**SM 60:3;O3**

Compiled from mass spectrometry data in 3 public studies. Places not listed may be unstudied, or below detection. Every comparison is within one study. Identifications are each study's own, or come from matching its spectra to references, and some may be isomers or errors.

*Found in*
whole body (Haemonchus contortus)  1 study
kidney (Mus musculus)  1 study
liver (Mus musculus)  1 study